Phosphate metabolism protein 7 (PHM7), Saccharomyces cerevisiae [Q12252]

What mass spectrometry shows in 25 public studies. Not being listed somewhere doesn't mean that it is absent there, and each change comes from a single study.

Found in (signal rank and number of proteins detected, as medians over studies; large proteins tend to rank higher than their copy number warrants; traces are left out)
cultured cells; #1600 of 3500 (14 studies, middle half 1300 to 2100)

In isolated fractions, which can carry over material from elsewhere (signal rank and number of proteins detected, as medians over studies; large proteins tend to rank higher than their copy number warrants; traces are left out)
cultured cells, insoluble fraction; #790 of 2800 (1 study)

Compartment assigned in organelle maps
cytosol (UniProt gives cell membrane); yeast cells

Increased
wild-type Saccharomyces cerevisiae cells grown in SCD medium | tunicamycin (4 h) vs untreated | quantified only in WT tunicamycin 4 h (n=4)
wild-type Saccharomyces cerevisiae cells grown in SCD medium | tunicamycin (4 h) vs untreated, in rpn4 deletion cells | quantified only in rpn4 tunicamycin 4 h (n=4)
Saccharomyces cerevisiae chemostat cultures at dilution rate 0.2 per hour | nitrogen limitation (C/N 30) vs carbon limitation | 2.1× (n=2)
Saccharomyces cerevisiae chemostat cultures at dilution rate 0.2 per hour | nitrogen limitation (C/N 50) vs carbon limitation | 2.2× (n=2)
Saccharomyces cerevisiae chemostat cultures at dilution rate 0.2 per hour | nitrogen limitation (C/N 115) vs carbon limitation | 3.2× (n=2)
Saccharomyces cerevisiae BY4741 cells | 2 h glycerol at 37°C vs glucose, wild type | 4.5× (n=4)
whole cells of Saccharomyces cerevisiae strain BY4741 | oleate vs glucose as carbon source | 54× (n=4)
haploid Saccharomyces cerevisiae cells grown in SCD medium | prior heat shock vs no heat shock, 1 h glucose starvation | 2.7× (n=4)
haploid Saccharomyces cerevisiae cells grown in SCD medium | prior heat shock vs no heat shock, 20 h glucose starvation | 2.3× (n=4)
haploid Saccharomyces cerevisiae cells grown in SCD medium | prior heat shock vs no heat shock, 1 h glucose starvation with antimycin A | 2.1× (n=4)
haploid Saccharomyces cerevisiae cells grown in SCD medium | prior heat shock vs no heat shock, 20 h glucose starvation with antimycin A | 2.1× (n=4)
vacuoles isolated from Saccharomyces cerevisiae cells | vps1 deletion vs wild type | quantified only in vps1 deletion (n=3)

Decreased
diploid wine yeast Saccharomyces cerevisiae cultures grown in the glycerol evolution medium (glycerol, phenylalanine, threonine) | glycerol-evolved clones vs parental strain, grown in the glycerol evolution medium | 3.6× (n=3)
Saccharomyces cerevisiae W303-derived yeast cells | pho81 deletion vs wild type, both under phosphate starvation | quantified only in WT phosphate-starved (n=3)
Saccharomyces cerevisiae W303-derived yeast cells | atg13 pho81 double deletion vs wild type, both under phosphate starvation | quantified only in WT phosphate-starved (n=3)
Saccharomyces cerevisiae W303-derived yeast cells | atg13 pho81 double deletion vs wild type, both under nitrogen starvation | quantified only in WT N-starved (n=3)
mitochondria isolated from Saccharomyces cerevisiae YPH499 cells | 37 °C vs 23 °C in wild type | 1.5× (n=4)

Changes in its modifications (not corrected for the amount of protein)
S787 phosphorylation (Q12252): Saccharomyces cerevisiae cells grown in SD medium | 8 days of starvation vs exponential growth, both untreated | quantified only in day 8 untreated (n=3)
S804 phosphorylation (Q12252): Saccharomyces cerevisiae cells grown in SD medium | heat shock vs exponential growth, both untreated | quantified only in heat shock untreated (n=3)
S812 phosphorylation (Q12252): Saccharomyces cerevisiae cells grown in synthetic dextrose complete medium | rapamycin for 1 h vs untreated, in npr1 deletion cells | 2.5× higher (n=3)
S844 phosphorylation (Q12252): Saccharomyces cerevisiae wild-type cells grown in synthetic dextrose complete medium | nitrogen starvation vs exponential growth, wild type | 1.8× higher (n=6)
T801 phosphorylation (Q12252): Saccharomyces cerevisiae wild-type cells grown in synthetic dextrose complete medium | nitrogen starvation vs exponential growth, wild type | 1.8× higher (n=6)